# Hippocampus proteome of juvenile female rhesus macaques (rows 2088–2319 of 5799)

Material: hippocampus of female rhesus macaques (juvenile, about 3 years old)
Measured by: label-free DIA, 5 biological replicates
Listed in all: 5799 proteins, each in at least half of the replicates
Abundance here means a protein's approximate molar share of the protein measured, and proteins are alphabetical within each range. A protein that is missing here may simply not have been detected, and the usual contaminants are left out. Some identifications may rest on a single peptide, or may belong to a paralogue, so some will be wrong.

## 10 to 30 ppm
A0A1D5Q0P6
A0A1D5Q2L0
A0A1D5Q4B0
A0A1D5Q4F9
A0A1D5Q699
A0A1D5Q7D1
A0A1D5Q8V1
A0A1D5QBF5
A0A1D5QES7
A0A1D5QIV8
A0A1D5QS65
A0A1D5QTK4
A0A1D5QV23
A0A1D5QVE7
A0A1D5QVT3
A0A1D5QW19
A0A1D5QXN2
A0A1D5R436
A0A1D5R5X7
A0A1D5RJI7
ABRACL, Costars family protein ABRACL
ACAN, Aggrecan core protein
ACSS1, Acetyl-coenzyme A synthetase
ADAM11, ADAM metallopeptidase domain 11
AGPAT1, 1-acyl-sn-glycerol-3-phosphate acyltransferase
AGRN, Agrin
AJM1, Apical junction component 1 homolog
ALDH3B1, Aldehyde dehydrogenase
ANKMY2, Ankyrin repeat and MYND domain-containing protein 2
API5, Apoptosis inhibitor 5
ARHGAP32, Rho GTPase-activating protein 32
ARHGEF17, Rho guanine nucleotide exchange factor 17
ARHGEF6, Rho guanine nucleotide exchange factor 6
ARL15, ADP-ribosylation factor-like protein 15
ARMC8, Armadillo repeat-containing protein 8
ARRB1, Beta-arrestin-1
BANF1, Barrier-to-autointegration factor
BCL2L13, BCL2 like 13
BICD1, BICD cargo adaptor 1
BNIP2, BCL2 interacting protein 2
BORCS5, BLOC-1-related complex subunit 5
BPHL, Biphenyl hydrolase like
C1orf69, Putative transferase CAF17, mitochondrial
CA1, Carbonic anhydrase
CALCOCO1, Calcium-binding and coiled-coil domain-containing protein 1
CDC42BPA, Serine/threonine-protein kinase MRCK alpha
CDC42EP4, CDC42 effector protein 4
CDIP1, Cell death-inducing p53-target protein 1
CHGA, Chromogranin-A
CLDN11, Claudin
CLIC1, Chloride intracellular channel protein
CLIP3, CAP-Gly domain-containing linker protein 3
CLPP, ATP-dependent Clp protease proteolytic subunit
CLSTN1, Beta-catenin-interacting protein 1
CNKSR2, Connector enhancer of kinase suppressor of Ras 2
CNN2, Calponin
COPB1, Coatomer subunit beta
CPNE4, Copine-4
CUL1, Cullin-1
CZIB, CXXC motif containing zinc binding protein
DESI1, Desumoylating isopeptidase 1
DNAJC19, Mitochondrial import inner membrane translocase subunit TIM14
DOCK5, Dedicator of cytokinesis 5
EEF1AKMT4, EEF1AKMT4-ECE2 readthrough transcript protein
EFR3B, EFR3 homolog B
EGK_03210, Arylsulfatase A
EGK_07779, Argininosuccinate synthase
EGK_10517, Cytochrome c oxidase subunit 7A1, mitochondrial
EGK_10760, Optic atrophy 3 protein
EGK_10932, C2 domain-containing protein
EGK_10960, Ig-like domain-containing protein
EGK_12030, Large ribosomal subunit protein uL6
EGK_12043, RING-box protein 2
EGK_12095, Serotransferrin
EGK_13191, 1-acyl-sn-glycerol-3-phosphate acyltransferase gamma
EGK_14912, Tubulin-specific chaperone C
EGK_21465, Large ribosomal subunit protein eL33
EIF2S3, protein-synthesizing GTPase
ELAVL3, ELAV-like protein
EPHX1, Epoxide hydrolase
EPS15, Epidermal growth factor receptor pathway substrate 15
EXOC4, Exocyst complex component Sec8
F6QAL8
F6TG20
F6TS77
F6U0I9
F6V585
F6V8D4
F6WCP0
F7AD80
F7DZE2
F7EVM9
F7GME2
F7H6A2
F7HSA4
F7HUG4
FBLL1, Fibrillarin like 1
FBXO6, F-box only protein 6
FERMT2, Fermitin family homolog 2 isoform 2
FGA, Fibrinogen alpha chain
FGF1, Multifunctional fusion protein
FHIT, Bis(5'-adenosyl)-triphosphatase
FN3K, protein-ribulosamine 3-kinase
FN3KRP, protein-ribulosamine 3-kinase
FRRS1L, Ferric chelate reductase 1 like
FUBP1, Far upstream element-binding protein 1
FUCA1, Tissue alpha-L-fucosidase
G3BP2, Ras GTPase-activating protein-binding protein 2
G7NSK0
GABRA2, Gamma-aminobutyric acid receptor subunit alpha-2
GALE, UDP-glucose 4-epimerase
GDAP1, Ganglioside-induced differentiation-associated protein 1
GMPR2, GMP reductase
GNG5, Guanine nucleotide-binding protein subunit gamma
GRIPAP1, GRIP1 associated protein 1
HCN4, Hyperpolarization activated cyclic nucleotide gated potassium channel 4
HDGF, Heparin binding growth factor
HDGFL3, HDGF like 3
HINT3, Adenosine 5'-monophosphoramidase HINT3
HP1BP3, Heterochromatin protein 1-binding protein 3
HPX, Hemopexin
HYCC2, Hyccin PI4KA lipid kinase complex subunit 2
IRF9, Interferon regulatory factor 9
ISOC1, Isochorismatase domain-containing protein 1
ITGB1, Integrin beta
KCNMA1, Calcium-activated potassium channel subunit alpha-1
LIPA, Lipase
LNPEP, Leucyl-cystinyl aminopeptidase
LOC100424368, INTS6/SAGE1/DDX26B/CT45 C-terminal domain-containing protein
LOC100425407, Aminoacylase-1
LOC716188, Nipsnap homolog 3B
LXN, Latexin
LYPLA2, palmitoyl-protein hydrolase
LYSMD1, LysM and putative peptidoglycan-binding domain-containing protein 1
LZIC, Protein LZIC
MACROD2, Mono-ADP ribosylhydrolase 2
MCAM, Cell surface glycoprotein MUC18
MESD, LRP chaperone MESD
MOCS2, Molybdopterin synthase sulfur carrier subunit
MPP1, 55 kDa erythrocyte membrane protein
MRAS, Muscle RAS onco homolog
MRPL10, Large ribosomal subunit protein uL10m
MRPL45, Large ribosomal subunit protein mL45
MTMR1, phosphatidylinositol-3,5-bisphosphate 3-phosphatase
MTMR2, Phosphatidylinositol-3,5-bisphosphate 3-phosphatase MTMR2
MTURN, Maturin
MTX3, Metaxin
MYG1, MYG1 exonuclease
MYO5B, Unconventional myosin-Vb
NBAS, NBAS subunit of NRZ tethering complex
NDUFAF3, NADH dehydrogenase [ubiquinone] 1 alpha subcomplex assembly factor 3
NDUFAF4, NADH dehydrogenase [ubiquinone] 1 alpha subcomplex assembly factor 4
NINJ2, Ninjurin 2
NOL3, Nucleolar protein 3
NPHP1, Nephrocystin-1
NQO1, NAD(P)H dehydrogenase [quinone] 1
NRAS, small monomeric GTPase
NRN1, Neuritin 1
NTRK2, Tyrosine-protein kinase receptor
NUCB1, Nucleobindin-1
NUDT21, Cleavage and polyadenylation specificity factor subunit 5
OCRL, Inositol polyphosphate 5-phosphatase OCRL
PDE12, 2',5'-phosphodiesterase 12
PGAP1, GPI inositol-deacylase
PI4K2A, 4-hydroxy-2-oxoglutarate aldolase, mitochondrial
PI4KA, Phosphatidylinositol 4-kinase alpha
PLLP, Plasmolipin
PLPPR4, Phospholipid phosphatase-related protein type 4
PLS1, Plastin 1
PMM2, Phosphomannomutase
PNMAL2, PNMA-like protein 2
POLR2H, DNA-directed RNA polymerases I, II, and III subunit RPABC3
PPP1R14A, Protein phosphatase 1 regulatory subunit 14
PPP2R5B, Serine/threonine-protein phosphatase 2A 56 kDa regulatory subunit
PRDX4, thioredoxin-dependent peroxiredoxin
PREPL, Prolyl endopeptidase
PRKAR1A, cAMP-dependent protein kinase type I-alpha regulatory subunit
PRKRA, Protein activator of interferon induced protein kinase EIF2AK2
PRPF19, Pre-mRNA-processing factor 19
PSMD12, 26S proteasome non-ATPase regulatory subunit 12
PSMF1, Proteasome inhibitor PI31 subunit
PTBP2, Polypyrimidine tract-binding protein 2
PTGFRN, Prostaglandin F2 receptor negative regulator
RAB27B, small monomeric GTPase
RABIF, Guanine nucleotide exchange factor MSS4
RAE1, Rae1 protein homolog
RALY, RALY heteroous nuclear ribonucleoprotein
RAPGEF2, Rap guanine nucleotide exchange factor 2
RAPGEF4, Rap guanine nucleotide exchange factor 4
RBBP4, RB binding protein 4, chromatin remodeling factor
RDH11, NADP-retinol dehydrogenase
RER1, Protein RER1
RGS7BP, Regulator of G protein signaling 7 binding protein
RIC8A, Synembryn
RIMBP2, RIMS-binding protein 2
RNF126, E3 ubiquitin-protein ligase RNF126
RRBP1, Ribosome-binding protein 1
SACS, Sacsin
SARS2, Serine--tRNA ligase, mitochondrial
SEC23B, Protein transport protein SEC23
SERPINB9, Serpin B9
SEZ6L, Seizure 6-like protein
SLC25A23, Mitochondrial adenyl nucleotide antiporter SLC25A23
SLC9A6, Sodium/hydrogen exchanger
SNTB1, Beta-1-syntrophin
SNX2, Sorting nexin-2
SOD3, Superoxide dismutase [Cu-Zn]
STRN3, Striatin-3
SURF4, Surfeit locus protein 4
SYT2, Synaptotagmin
TAGLN, Transgelin
THNSL1, Threonine synthase-like 1
THOP1, Thimet oligopeptidase
TJP1, Zona occludens protein 1
TM9SF3, Transmembrane 9 superfamily member
TMOD1, Tropomodulin 1
TNPO2, Transportin 2
TPM4, Tropomyosin 4
TRAPPC5, Trafficking protein particle complex subunit 5
TRNT1, CCA tRNA nucleotidyltransferase 1, mitochondrial
TROVE2, RNA-binding protein RO60
TSN, Translin
UCHL5, ubiquitinyl hydrolase 1
UFD1, Ubiquitin recognition factor in ER associated degradation 1
USP12, ubiquitinyl hydrolase 1
WDR48, WD repeat-containing protein 48
WNK1, non-specific serine/threonine protein kinase
YIPF4, Protein YIPF
ZCCHC12, Zinc finger CCHC domain-containing protein 12
ZMIZ2, Zinc finger MIZ-type containing 2
ZNF428, Zinc finger protein 428
ZYX, Zyxin